Bifunctional aldehyde-alcohol dehydrogenase AdhE (adhE) in Escherichia coli

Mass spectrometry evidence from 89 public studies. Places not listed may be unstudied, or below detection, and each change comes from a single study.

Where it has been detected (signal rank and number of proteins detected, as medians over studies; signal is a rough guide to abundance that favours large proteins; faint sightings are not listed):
  cultured cells (Escherichia coli with Eggerthella lenta) — no. 2 of 1300 (1 study)
  biofilm — no. 42 of 2100 (2 studies, 21 to 63)
  bdelloplasts (Escherichia coli with Bdellovibrio bacteriovorus) — no. 24 of 670 (1 study)
  cultured cells (Escherichia coli with Piromyces finnis) — no. 44 of 1600 (1 study)
  cultured cells — no. 64 of 1600 (69 studies, middle half 26 to 160)
  cultured cells (Escherichia coli with Escherichia virus T7) — no. 87 of 2700 (1 study)
  cultured cells (Escherichia coli with Escherichia phage hildybeyeler) — no. 140 of 2400 (1 study)
  adhered cells — no. 290 of 1000 (1 study)
  SNU-C5 cells (Homo sapiens with Escherichia coli) — no. 1400 of 9100 (1 study)

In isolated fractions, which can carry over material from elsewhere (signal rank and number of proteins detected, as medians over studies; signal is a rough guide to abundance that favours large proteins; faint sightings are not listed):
  cultured cells, protein aggregates — no. 2 of 2400 (1 study)
  cultured cells, membrane vesicles, gradient fraction 2 — no. 3 of 760 (1 study)
  cultured cells, membrane vesicles, gradient fraction 3 — no. 6 of 1600 (1 study)
  colony biofilm, outer membrane and extracellular matrix — no. 5 of 610 (1 study)
  cultured cells, inclusion bodies — no. 13 of 1100 (1 study)
  culture medium (Escherichia phage lambda with Escherichia coli) — no. 15 of 1500 (1 study)
  cultured cells, 20S particles — no. 16 of 1100 (1 study)
  cultured cells, membrane vesicles, gradient fraction 11 — no. 25 of 1900 (1 study)
  cultured cells, insoluble fraction — no. 30 of 1500 (4 studies, 9 to 210)
  cultured cells, membrane vesicles, gradient fraction 8 — no. 38 of 2000 (1 study)
  cultured cells, 30S ribosomal particles — no. 29 of 1000 (1 study)
  cultured cells, membrane vesicles — no. 36 of 1500 (1 study)
  cultured cells, 40S particles — no. 32 of 1000 (1 study)
  cultured cells, membrane vesicles, gradient fraction 7 — no. 45 of 2000 (1 study)
  cultured cells, membranes — no. 46 of 1600 (2 studies, 32 to 61)
  cultured cells, Tris-soluble fraction — no. 35 of 830 (1 study)
  cultured cells, Tris/Triton X-100-soluble fraction — no. 39 of 820 (1 study)
  cultured cells, membrane vesicles, gradient fraction 4 — no. 67 of 2000 (1 study)
  cultured cells, Tris/SDS-soluble fraction — no. 41 of 650 (1 study)
  cultured cells, membrane vesicles, gradient fraction 6 — no. 74 of 2000 (1 study)
  cultured cells, soluble fraction — no. 79 of 2100 (1 study)
  cultured cells, OOPS interphase — no. 59 of 1100 (1 study)
  cultured cells, membrane vesicles, gradient fraction 5 — no. 84 of 2000 (1 study)
  cultured cells, 50S ribosomal particles — no. 56 of 860 (1 study)
  cultured cells, ribosomes — no. 52 of 660 (1 study)
  cultured cells, 50S ribosomal subunits — no. 55 of 560 (1 study)
  cultured cells, soluble high molecular weight fraction — no. 110 of 1800 (1 study)
  cultured cells, outer membrane vesicles — no. 49 of 210 (1 study)
  cultured cells, extracellular vesicles — no. 200 of 750 (1 study)

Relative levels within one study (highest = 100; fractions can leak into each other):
  fractions of cultured cells: membrane vesicles, gradient fraction 2 100, membrane vesicles, gradient fraction 3 64, membrane vesicles, gradient fraction 11 24, membranes 23, down to membrane vesicles, gradient fraction 6 14

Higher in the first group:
  nanopillar surface NW-850-5 vs smooth titanium control surface [Escherichia coli K12 cells recovered from titanium discs after 24 h]: 1.7× (n=3)
  early stationary phase vs exponential phase [Escherichia coli K-12 DH5α cells grown in M9LB medium]: 2.1× (n=3)
  exponential phase vs lag phase [OOPS interphase (protein-RNA adducts) from UV-cross-linked Escherichia coli K-12 DH5α cells grown in M9LB medium]: 1.5× (n=3)
  2,2'-dipyridyl (iron chelation) vs no chelator, in tusA deletion [Escherichia coli BW25113 cells grown anaerobically in LB with nitrate]: 1.8× (n=3)
  EPEC-0 infection (2 h) vs uninfected [human SNU-C5 colorectal cancer cells]: 11× (n=2)
  EPEC-1 infection (2 h) vs uninfected [human SNU-C5 colorectal cancer cells]: 51× (n=2)
  EPEC-2 infection (2 h) vs uninfected [human SNU-C5 colorectal cancer cells]: 50× (n=2)
  EPEC-1 TirAA infection (2 h) vs uninfected [human SNU-C5 colorectal cancer cells]: 69× (n=2)

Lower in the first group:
  L31 deletion vs wild type [Escherichia coli K-12 MG1655 cells]: 1.6× (n=3)
  dnaKJ deletion vs wild type [Escherichia coli MG1655 cells grown in LB]: 1.7× (n=2)
  dnaKJ and lon deletion vs wild type [Escherichia coli MG1655 cells grown in LB]: 1.6× (n=2)
  human serum vs RPMI medium, 2 h [Escherichia coli clinical strain MS14384 cells]: 1.8× (n=6)
  human serum vs RPMI medium, 2 h [Escherichia coli clinical strain MS14387 cells]: 2.7× (n=6)
  aerobic vs anaerobic growth, wild type [uropathogenic Escherichia coli CFT073 cells grown in MOPS glucose minimal medium]: 6.2× (n=3)
  aerobic vs anaerobic growth, wild type [Escherichia coli K-12 MG1655 cells grown in MOPS glucose minimal medium]: 5.3× (n=3)
  90 min outgrowth vs stationary phase (0 min) [Escherichia coli K-12 cells growing in LB]: 3× (n=2)
  hfq deletion vs wild type [Escherichia coli K-12 MG1655 cells grown in Gutnick minimal medium and nitrogen-starved for 24 h]: 1.7× (n=3)
  nitroxoline-resistant mutant M10 vs wild type [Escherichia coli ATCC 25922 grown to early stationary phase in Mueller-Hinton broth]: 2.6× (n=4)
  recA deletion vs wild type, both treated with ciprofloxacin [Escherichia coli ATCC 25922 cultures in LB medium]: 2× (n=6)
  recA deletion vs wild type, both treated with ciprofloxacin [Escherichia coli clinical isolate FI10 cultures in LB medium]: 1.5× (n=6)
  recA deletion vs wild type, both treated with ciprofloxacin [Escherichia coli clinical isolate FI14 cultures in LB medium]: 3.1× (n=6)
  mnmA deletion vs wild type [Escherichia coli BW25113 cells grown anaerobically in LB with nitrate]: 1.9× (n=3)
  0.95 mM glyphosate from start (chronic) vs vehicle control [Escherichia coli K-12 MG1655 cultures in minimal medium]: 1.8× (n=3)
  0.95 mM glyphosate added at 4 h (acute) vs vehicle control [Escherichia coli K-12 MG1655 cultures in minimal medium]: 1.6× (n=3)
  evolved K4Me2 vs K4e parental strain, during mevalonate production [engineered formatotrophic Escherichia coli K4 strains carrying the mevalonate pathway plasmid]: 1.6× (n=4)
  K4M* strain vs K4e parental strain [engineered formatotrophic Escherichia coli K4 strains]: 1.9× (n=3)
  evolved K4Me1 vs K4e parental strain [engineered formatotrophic Escherichia coli K4 strains]: 1.6× (n=3)
  evolved K4Me2 vs K4e parental strain [engineered formatotrophic Escherichia coli K4 strains]: 2.3× (n=3)
  strain LY177 vs strain BW25113, both in glucose [Escherichia coli cells grown in M9 minimal medium]: 1.9× (n=3)
  glucose plus casamino acids vs glucose only, strain LY177 [Escherichia coli cells grown in M9 minimal medium]: 1.9× (n=3)

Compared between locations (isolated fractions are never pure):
  Tris/Triton X-100-soluble fraction vs Tris-soluble fraction [Escherichia coli K-12 MG1655 cells grown in LB to early stationary phase]: 2.6× higher (n=3)